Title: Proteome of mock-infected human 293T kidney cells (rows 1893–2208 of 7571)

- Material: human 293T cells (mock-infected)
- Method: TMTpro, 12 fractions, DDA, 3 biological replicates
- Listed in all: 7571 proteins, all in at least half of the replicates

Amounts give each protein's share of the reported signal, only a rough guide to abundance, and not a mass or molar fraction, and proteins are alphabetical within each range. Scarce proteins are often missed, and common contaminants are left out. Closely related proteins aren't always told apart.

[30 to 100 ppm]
A1CF (APOBEC1 complementation factor) [Q9NQ94]; AATF (Protein AATF) [Q9NY61]; ACAA1 (3-ketoacyl-CoA thiolase, peroxisomal) [P09110]; ACAD11 (Acyl-CoA dehydrogenase family member 11) [Q709F0]; ACO1 (Cytoplasmic aconitate hydratase) [P21399]; ACOT13 (Acyl-coenzyme A thioesterase 13) [Q9NPJ3]; ACSL1 (Long-chain-fatty-acid--CoA ligase 1) [P33121]; AKR7A2 (Aflatoxin B1 aldehyde reductase member 2) [O43488]; ALDH16A1 (Aldehyde dehydrogenase family 16 member A1) [Q8IZ83]; ALKBH5 (RNA demethylase ALKBH5) [Q6P6C2]; AMPD2 (AMP deaminase 2) [Q01433]; ANAPC1 (Anaphase-promoting complex subunit 1) [Q9H1A4]; ANLN (Anillin) [Q9NQW6]; ANPEP (Aminopeptidase N) [P15144]; AP2S1 (AP-2 complex subunit sigma) [P53680]; APOO (MICOS complex subunit MIC26) [Q9BUR5]; ARFGAP2 (ADP-ribosylation factor GTPase-activating protein 2) [Q8N6H7]; ARHGAP1 (Rho GTPase-activating protein 1) [Q07960].
ARHGAP5 (Rho GTPase-activating protein 5) [Q13017]; ARID2 (AT-rich interactive domain-containing protein 2) [Q68CP9]; ARIH1 (E3 ubiquitin-protein ligase ARIH1) [Q9Y4X5]; ARMCX3 (Armadillo repeat-containing X-linked protein 3) [Q9UH62]; ARPC1B (Actin-related protein 2/3 complex subunit 1B) [O15143]; ASS1 (Argininosuccinate synthase) [P00966]; ATAD2 (ATPase family AAA domain-containing protein 2) [Q6PL18]; ATL2 (Atlastin-2) [Q8NHH9]; ATL3 (Atlastin-3) [Q6DD88]; ATOX1 (Copper transport protein ATOX1) [O00244]; ATP5ME (ATP synthase F(0) complex subunit e, mitochondrial) [P56385]; ATP6V1H (V-type proton ATPase subunit H) [Q9UI12]; AUP1 (Lipid droplet-regulating VLDL assembly factor AUP1) [Q9Y679]; BCAM (Basal cell adhesion molecule) [P50895]; BCAT2 (Branched-chain-amino-acid aminotransferase, mitochondrial) [O15382]; BLM (RecQ-like DNA helicase BLM) [P54132]; BLVRA (Biliverdin reductase A) [P53004]; BNIP1 (Vesicle transport protein SEC20) [Q12981].
BOD1L1 (Biorientation of chromosomes in cell division protein 1-like 1) [Q8NFC6]; BRD4 (Bromodomain-containing protein 4) [O60885]; BUB1B (Mitotic checkpoint serine/threonine-protein kinase BUB1 beta) [O60566]; CCDC51 (Mitochondrial potassium channel) [Q96ER9]; CCDC6 (Coiled-coil domain-containing protein 6) [Q16204]; CCNB1 (G2/mitotic-specific cyclin-B1) [P14635]; CDH2 (Cadherin-2) [P19022]; CDKN2AIP (CDKN2A-interacting protein) [Q9NXV6]; CEMIP2 (Cell surface hyaluronidase CEMIP2) [Q9UHN6]; CENPF (Centromere protein F) [P49454]; CFAP20 (Cilia- and flagella-associated protein 20) [Q9Y6A4]; CHD8 (Chromodomain-helicase-DNA-binding protein 8) [Q9HCK8]; CHLSN (Protein cholesin) [Q9BRJ6]; CHMP5 (Charged multivesicular body protein 5) [Q9NZZ3]; CIRBP (Cold-inducible RNA-binding protein) [Q14011]; CKAP2 (Cytoskeleton-associated protein 2) [Q8WWK9]; CLASP1 (CLIP-associating protein 1) [Q7Z460]; CLIP1 (CAP-Gly domain-containing linker protein 1) [P30622].
CLPP (ATP-dependent Clp protease proteolytic subunit, mitochondrial) [Q16740]; CLPTM1L (Lipid scramblase CLPTM1L) [Q96KA5]; CMSS1 (Protein CMSS1) [Q9BQ75]; CMTR1 (Cap-specific mRNA (nucleoside-2'-O-)-methyltransferase 1) [Q8N1G2]; COMT (Catechol O-methyltransferase) [P21964]; COPG2 (Coatomer subunit gamma-2) [Q9UBF2]; COX7A2L (Cytochrome c oxidase subunit 7A2-like, mitochondrial) [O14548]; CRTAP (Cartilage-associated protein) [O75718]; CSRP2 (Cysteine and glycine-rich protein 2) [Q16527]; CTCF (Transcriptional repressor CTCF) [P49711]; CWC22 (Pre-mRNA-splicing factor CWC22 homolog) [Q9HCG8]; CWF19L1 (CWF19-like protein 1) [Q69YN2]; CXADR (Coxsackievirus and adenovirus receptor) [P78310]; CYFIP1 (Cytoplasmic FMR1-interacting protein 1) [Q7L576]; DAZAP1 (DAZ-associated protein 1) [Q96EP5]; DCAF1 (DDB1- and CUL4-associated factor 1) [Q9Y4B6]; DDX19A (ATP-dependent RNA helicase DDX19A) [Q9NUU7]; DDX39A (ATP-dependent RNA helicase DDX39A) [O00148].
DDX55 (ATP-dependent RNA helicase DDX55) [Q8NHQ9]; DECR1 (2,4-dienoyl-CoA reductase [(3E)-enoyl-CoA-producing], mitochondrial) [Q16698]; DHFR (Dihydrofolate reductase) [P00374]; DHRS7B (Dehydrogenase/reductase SDR family member 7B) [Q6IAN0]; DHX36 (ATP-dependent DNA/RNA helicase DHX36) [Q9H2U1]; DMAP1 (DNA methyltransferase 1-associated protein 1) [Q9NPF5]; DNAJA3 (DnaJ homolog subfamily A member 3, mitochondrial) [Q96EY1]; DNAJB11 (DnaJ homolog subfamily B member 11) [Q9UBS4]; DNAJB6 (DnaJ homolog subfamily B member 6) [O75190]; DNAJC1 (DnaJ homolog subfamily C member 1) [Q96KC8]; DNAJC10 (DnaJ homolog subfamily C member 10) [Q8IXB1]; DPAGT1 (UDP-N-acetylglucosamine--dolichyl-phosphate N-acetylglucosaminephosphotransferase) [Q9H3H5]; DPYSL3 (Dihydropyrimidinase-related protein 3) [Q14195]; DPYSL5 (Dihydropyrimidinase-related protein 5) [Q9BPU6]; EEFSEC (Selenocysteine-specific elongation factor) [P57772]; EGFR (Epidermal growth factor receptor) [P00533]; EIF2B2 (Translation initiation factor eIF2B subunit beta) [P49770]; EIF2B3 (Translation initiation factor eIF2B subunit gamma) [Q9NR50].
EIF2D (Eukaryotic translation initiation factor 2D) [P41214]; EIF6 (Eukaryotic translation initiation factor 6) [P56537]; ELOA (Elongin-A) [Q14241]; ELP2 (Elongator complex protein 2) [Q6IA86]; EMC8 (ER membrane protein complex subunit 8) [O43402]; EMD (Emerin) [P50402]; EMG1 (Ribosomal RNA small subunit methyltransferase NEP1) [Q92979]; ERBIN (Erbin) [Q96RT1]; ERC1 (ELKS/Rab6-interacting/CAST family member 1) [Q8IUD2]; EXOSC2 (Exosome complex component RRP4) [Q13868]; EXOSC6 (Exosome complex component MTR3) [Q5RKV6]; EXOSC9 (Exosome complex component RRP45) [Q06265]; FAHD1 (Oxaloacetate tautomerase FAHD1, mitochondrial) [Q6P587]; FAHD2A (Oxaloacetate tautomerase FAHD2A, mitochondrial) [Q96GK7]; FECH (Ferrochelatase, mitochondrial) [P22830]; FIP1L1 (Pre-mRNA 3'-end-processing factor FIP1) [Q6UN15]; FKBP2 (Peptidyl-prolyl cis-trans isomerase FKBP2) [P26885]; FMR1 (Fragile X messenger ribonucleoprotein 1) [Q06787].
FRG1 (Protein FRG1) [Q14331]; FXR2 (RNA-binding protein FXR2) [P51116]; G3BP2 (Ras GTPase-activating protein-binding protein 2) [Q9UN86]; GBA1 (Lysosomal acid glucosylceramidase) [P04062]; GCSH (Glycine cleavage system H protein, mitochondrial) [P23434]; GHITM (Growth hormone-inducible transmembrane protein) [Q9H3K2]; GK (Glycerol kinase) [P32189]; GLUL (Glutamine synthetase) [P15104]; GMDS (GDP-mannose 4,6 dehydratase) [O60547]; GMPPA (Mannose-1-phosphate guanylyltransferase regulatory subunit alpha) [Q96IJ6]; GNL1 (Guanine nucleotide-binding protein-like 1) [P36915]; GNL3L (Guanine nucleotide-binding protein-like 3-like protein) [Q9NVN8]; GNPDA1 (Glucosamine-6-phosphate deaminase 1) [P46926]; H1-3 (Histone H1.3) [P16402]; H2BC20P (Putative histone H2B type 2-C) [Q6DN03]; HEBP1 (Heme-binding protein 1) [Q9NRV9]; HERC2 (E3 ubiquitin-protein ligase HERC2) [O95714]; HMBS (Porphobilinogen deaminase) [P08397].
HSDL1 (Inactive hydroxysteroid dehydrogenase-like protein 1) [Q3SXM5]; HTT (Huntingtin) [P42858]; IKBIP (Inhibitor of nuclear factor kappa-B kinase-interacting protein) [Q70UQ0]; ILVBL (2-hydroxyacyl-CoA lyase 2) [A1L0T0]; IST1 (IST1 homolog) [P53990]; ISYNA1 (Inositol-3-phosphate synthase 1) [Q9NPH2]; ITGA6 (Integrin alpha-6) [P23229]; IWS1 (Protein IWS1 homolog) [Q96ST2]; KDM2A (Lysine-specific demethylase 2A) [Q9Y2K7]; KIF20A (Kinesin-like protein KIF20A) [O95235]; KIF2A (Kinesin-like protein KIF2A) [O00139]; KPNA1 (Importin subunit alpha-5) [P52294]; KPNA3 (Importin subunit alpha-4) [O00505]; KRR1 (KRR1 small subunit processome component homolog) [Q13601]; KYAT3 (Kynurenine--oxoglutarate transaminase 3) [Q6YP21]; LARP4 (La-related protein 4) [Q71RC2]; LEMD2 (LEM domain-containing protein 2) [Q8NC56]; LIG1 (DNA ligase 1) [P18858].
LIN7C (Protein lin-7 homolog C) [Q9NUP9]; LRP1 (Prolow-density lipoprotein receptor-related protein 1) [Q07954]; LRRFIP1 (Leucine-rich repeat flightless-interacting protein 1) [Q32MZ4]; LSM2 (U6 snRNA-associated Sm-like protein LSm2) [Q9Y333]; LSM4 (U6 snRNA-associated Sm-like protein LSm4) [Q9Y4Z0]; LYPLA1 (Acyl-protein thioesterase 1) [O75608]; MAGT1 (Dolichyl-diphosphooligosaccharide--protein glycosyltransferase subunit MAGT1) [Q9H0U3]; MAK16 (Protein MAK16 homolog) [Q9BXY0]; MAN2A1 (Alpha-mannosidase 2) [Q16706]; MAP1LC3B (Microtubule-associated protein 1 light chain 3 beta) [Q9GZQ8]; MAP2K2 (Dual specificity mitogen-activated protein kinase kinase 2) [P36507]; MAZ (Myc-associated zinc finger protein) [P56270]; MBD3 (Methyl-CpG-binding domain protein 3) [O95983]; MED1 (Mediator of RNA polymerase II transcription subunit 1) [Q15648]; MFN2 (Mitofusin-2) [O95140]; MGST3 (Glutathione S-transferase 3, mitochondrial) [O14880]; MMAB (Corrinoid adenosyltransferase MMAB) [Q96EY8]; MRM3 (rRNA methyltransferase 3, mitochondrial) [Q9HC36].
MRPL4 (Large ribosomal subunit protein uL4m) [Q9BYD3]; MRPS15 (Small ribosomal subunit protein uS15m) [P82914]; MRPS26 (Small ribosomal subunit protein mS26) [Q9BYN8]; MRPS35 (Small ribosomal subunit protein mS35) [P82673]; MSH3 (DNA mismatch repair protein Msh3) [P20585]; MTA1 (Metastasis-associated protein MTA1) [Q13330]; MTX1 (Metaxin-1) [Q13505]; MTX2 (Metaxin-2) [O75431]; MYEF2 (Myelin expression factor 2) [Q9P2K5]; NBN (Nibrin) [O60934]; NCBP2 (Nuclear cap-binding protein subunit 2) [P52298]; NCDN (Neurochondrin) [Q9UBB6]; NCLN (BOS complex subunit NCLN) [Q969V3]; NCOR1 (Nuclear receptor corepressor 1) [O75376]; NDC1 (Nucleoporin NDC1) [Q9BTX1]; NDC80 (Kinetochore protein NDC80 homolog) [O14777]; NDUFA10 (NADH dehydrogenase [ubiquinone] 1 alpha subcomplex subunit 10, mitochondrial) [O95299]; NDUFA12 (NADH dehydrogenase [ubiquinone] 1 alpha subcomplex subunit 12) [Q9UI09].
NDUFAF1 (Complex I intermediate-associated protein 30, mitochondrial) [Q9Y375]; NDUFB3 (NADH dehydrogenase [ubiquinone] 1 beta subcomplex subunit 3) [O43676]; NDUFB9 (NADH dehydrogenase [ubiquinone] 1 beta subcomplex subunit 9) [Q9Y6M9]; NDUFS6 (NADH dehydrogenase [ubiquinone] iron-sulfur protein 6, mitochondrial) [O75380]; NEMF (Ribosome quality control complex subunit NEMF) [O60524]; NFS1 (Cysteine desulfurase) [Q9Y697]; NIT2 (Omega-amidase NIT2) [Q9NQR4]; NME4 (Nucleoside diphosphate kinase, mitochondrial) [O00746]; NOB1 (RNA-binding protein NOB1) [Q9ULX3]; NOL7 (U3 small nucleolar RNA-associated protein NOL7) [Q9UMY1]; NOL8 (Nucleolar protein 8) [Q76FK4]; NT5DC2 (5'-nucleotidase domain-containing protein 2) [Q9H857]; NUCB1 (Nucleobindin-1) [Q02818]; NUP58 (Nucleoporin p58/p45) [Q9BVL2]; NUTF2 (Nuclear transport factor 2) [P61970]; ORC2 (Origin recognition complex subunit 2) [Q13416]; PALLD (Palladin) [Q8WX93]; PAPSS1 (Bifunctional 3'-phosphoadenosine 5'-phosphosulfate synthase 1) [O43252].
PCID2 (PCI domain-containing protein 2) [Q5JVF3]; PDE12 (2',5'-phosphodiesterase 12) [Q6L8Q7]; PECR (Peroxisomal trans-2-enoyl-CoA reductase) [Q9BY49]; PEPD (Xaa-Pro dipeptidase) [P12955]; PFKL (ATP-dependent 6-phosphofructokinase, liver type) [P17858]; PFN2 (Profilin-2) [P35080]; PHF5A (PHD finger-like domain-containing protein 5A) [Q7RTV0]; PIGS (GPI-anchor transamidase component PIGS) [Q96S52]; PIK3R4 (Phosphoinositide 3-kinase regulatory subunit 4) [Q99570]; PITPNA (Phosphatidylinositol transfer protein alpha isoform) [Q00169]; PLD3 (5'-3' exonuclease PLD3) [Q8IV08]; PLIN2 (Perilipin-2) [Q99541]; POLR3A (DNA-directed RNA polymerase III subunit RPC1) [O14802]; PPFIA1 (Liprin-alpha-1) [Q13136]; PPIL4 (Peptidyl-prolyl cis-trans isomerase-like 4) [Q8WUA2]; PPP2R1B (Serine/threonine-protein phosphatase 2A 65 kDa regulatory subunit A beta isoform) [P30154]; PPWD1 (Peptidylprolyl isomerase domain and WD repeat-containing protein 1) [Q96BP3]; PRC1 (Protein regulator of cytokinesis 1) [O43663].
PREB (Guanine nucleotide-exchange factor SEC12) [Q9HCU5]; PREPL (Prolyl endopeptidase-like) [Q4J6C6]; PRKAG1 (5'-AMP-activated protein kinase subunit gamma-1) [P54619]; PRORP (Mitochondrial ribonuclease P catalytic subunit) [O15091]; PRPS2 (Ribose-phosphate pyrophosphokinase 2) [P11908]; PRPSAP1 (Phosphoribosyl pyrophosphate synthase-associated protein 1) [Q14558]; PRRC2B (Protein PRRC2B) [Q5JSZ5]; PSME4 (Proteasome activator complex subunit 4) [Q14997]; PSMF1 (Proteasome inhibitor PI31 subunit) [Q92530]; PUS7 (Pseudouridylate synthase 7 homolog) [Q96PZ0]; PYM1 (Partner of Y14 and mago) [Q9BRP8]; QPRT (Nicotinate-nucleotide pyrophosphorylase [carboxylating]) [Q15274]; RAB13 (Ras-related protein Rab-13) [P51153]; RAB1A (Ras-related protein Rab-1A) [P62820]; RAB2A (Ras-related protein Rab-2A) [P61019]; RACGAP1 (Rac GTPase-activating protein 1) [Q9H0H5]; RADX (RPA-related protein RADX) [Q6NSI4]; RBM19 (Probable RNA-binding protein 19) [Q9Y4C8].
REV1 (DNA repair protein REV1) [Q9UBZ9]; RHOG (Rho-related GTP-binding protein RhoG) [P84095]; RIDA (2-iminobutanoate/2-iminopropanoate deaminase) [P52758]; RIOX2 (Ribosomal oxygenase 2) [Q8IUF8]; RMDN3 (Regulator of microtubule dynamics protein 3) [Q96TC7]; RNMT (mRNA cap guanine-N(7) methyltransferase) [O43148]; RNPS1 (RNA-binding protein with serine-rich domain 1) [Q15287]; RPA3 (Replication protein A 14 kDa subunit) [P35244]; RRP8 (Ribosomal RNA-processing protein 8) [O43159]; RRS1 (Ribosome biogenesis regulatory protein homolog) [Q15050]; RSF1 (Remodeling and spacing factor 1) [Q96T23]; RUFY1 (RUN and FYVE domain-containing protein 1) [Q96T51]; S100A10 (Protein S100-A10) [P60903]; SARS2 (Serine--tRNA ligase, mitochondrial) [Q9NP81]; SCAMP4 (Secretory carrier-associated membrane protein 4) [Q969E2]; SCCPDH (Saccharopine dehydrogenase-like oxidoreductase) [Q8NBX0]; SCD (Stearoyl-CoA desaturase) [O00767]; SCO1 (Protein SCO1 homolog, mitochondrial) [O75880].
SCRN1 (Secernin-1) [Q12765]; SEC11A (Signal peptidase complex catalytic subunit SEC11A) [P67812]; SEC23B (Protein transport protein Sec23B) [Q15437]; SF3B4 (Splicing factor 3B subunit 4) [Q15427]; SFN (14-3-3 protein sigma) [P31947]; SH3BGRL (Adapter SH3BGRL) [O75368]; SHMT1 (Serine hydroxymethyltransferase, cytosolic) [P34896]; SLC16A1 (Monocarboxylate transporter 1) [P53985]; SLC25A15 (Mitochondrial ornithine transporter 1) [Q9Y619]; SLC4A1AP (Kanadaptin) [Q9BWU0]; SMARCD1 (SWI/SNF-related matrix-associated actin-dependent regulator of chromatin subfamily D member 1) [Q96GM5]; SMARCE1 (SWI/SNF-related matrix-associated actin-dependent regulator of chromatin subfamily E member 1) [Q969G3]; SMPD4 (Sphingomyelin phosphodiesterase 4) [Q9NXE4]; SNRPC (U1 small nuclear ribonucleoprotein C) [P09234]; SNX3 (Sorting nexin-3) [O60493]; SPAG5 (Sperm-associated antigen 5) [Q96R06]; SPECC1L (Cytospin-A) [Q69YQ0]; SPOUT1 (28S rRNA (uridine-N(3))-methyltransferase) [Q5T280].
SPR (Sepiapterin reductase) [P35270]; SPRYD4 (SPRY domain-containing protein 4) [Q8WW59]; SPTBN2 (Spectrin beta chain, non-erythrocytic 2) [O15020]; SRFBP1 (Serum response factor-binding protein 1) [Q8NEF9]; SRSF11 (Serine/arginine-rich splicing factor 11) [Q05519]; STAT3 (Signal transducer and activator of transcription 3) [P40763]; STRBP (Spermatid perinuclear RNA-binding protein) [Q96SI9]; STX18 (Syntaxin-18) [Q9P2W9]; SYNE2 (Nesprin-2) [Q8WXH0]; TACO1 (Translational activator of cytochrome c oxidase 1) [Q9BSH4]; TASOR (Protein TASOR) [Q9UK61]; TELO2 (Telomere length regulation protein TEL2 homolog) [Q9Y4R8]; THOC5 (THO complex subunit 5) [Q13769]; TMED4 (Transmembrane emp24 domain-containing protein 4) [Q7Z7H5]; TMF1 (TATA element modulatory factor) [P82094]; TOR1AIP2 (Torsin-1A-interacting protein 2) [Q8NFQ8]; TPD52 (Tumor protein D52) [P55327]; TRAPPC8 (Trafficking protein particle complex subunit 8) [Q9Y2L5].
TRIM33 (E3 ubiquitin-protein ligase TRIM33) [Q9UPN9]; TRMT1L (tRNA (guanine(27)-N(2))-dimethyltransferase) [Q7Z2T5]; TSG101 (Tumor susceptibility gene 101 protein) [Q99816]; TUBA1A (Tubulin alpha-1A chain) [Q71U36]; TUBB2B (Tubulin beta-2B chain) [Q9BVA1]; TXN2 (Thioredoxin, mitochondrial) [Q99757]; TXNDC9 (Thioredoxin domain-containing protein 9) [O14530]; UBE2S (Ubiquitin-conjugating enzyme E2 S) [Q16763]; UBE2T (Ubiquitin-conjugating enzyme E2 T) [Q9NPD8]; UBE4B (Ubiquitin conjugation factor E4 B) [O95155]; UFD1 (Ubiquitin recognition factor in ER-associated degradation protein 1) [Q92890]; URB1 (Nucleolar pre-ribosomal-associated protein 1) [O60287]; URB2 (Unhealthy ribosome biogenesis protein 2 homolog) [Q14146]; VAMP3 (Vesicle-associated membrane protein 3) [Q15836]; VARS2 (Valine--tRNA ligase, mitochondrial) [Q5ST30]; VPS25 (Vacuolar protein-sorting-associated protein 25) [Q9BRG1]; WDFY1 (WD repeat and FYVE domain-containing protein 1) [Q8IWB7]; WDR48 (WD repeat-containing protein 48) [Q8TAF3].
WDR77 (Methylosome protein WDR77) [Q9BQA1]; WFS1 (Wolframin) [O76024]; WIZ (Protein Wiz) [O95785]; YBX3 (Y-box-binding protein 3) [P16989]; YEATS2 (YEATS domain-containing protein 2) [Q9ULM3]; YTHDC2 (3'-5' RNA helicase YTHDC2) [Q9H6S0]; YTHDF3 (YTH domain-containing family protein 3) [Q7Z739]; YY1 (Transcriptional repressor protein YY1) [P25490]; ZC3H13 (Zinc finger CCCH domain-containing protein 13) [Q5T200]; ZMYM4 (Zinc finger MYM-type protein 4) [Q5VZL5].